## Testis expressed 101 (TEX101) in Sus scrofa

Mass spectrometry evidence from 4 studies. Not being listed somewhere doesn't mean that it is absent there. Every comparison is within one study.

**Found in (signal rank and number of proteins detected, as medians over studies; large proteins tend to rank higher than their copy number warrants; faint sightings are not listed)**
  sperm: #190 of 1700 (1 study)
  sperm: #300 of 1500 (2 studies, 72 to 520)

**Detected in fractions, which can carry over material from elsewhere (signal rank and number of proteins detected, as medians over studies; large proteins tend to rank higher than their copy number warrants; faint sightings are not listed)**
  seminal plasma, extracellular vesicles: #450 of 1800 (1 study)